# 5579111 (Eukaryotic translation initiation factor 5A), Aedes aegypti

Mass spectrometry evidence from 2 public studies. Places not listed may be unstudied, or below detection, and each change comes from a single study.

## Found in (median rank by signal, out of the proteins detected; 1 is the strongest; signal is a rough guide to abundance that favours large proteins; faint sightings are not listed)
- testis (Aedes aegypti with Wolbachia pipientis)	#280 of 2400 (1 study)
- Aag-2 cells	#240 of 1400 (1 study)
- Aag-2 cells (Aedes aegypti with Chikungunya virus)	#280 of 1300 (1 study)
- embryo (Aedes aegypti with Wolbachia pipientis)	#440 of 1000 (1 study)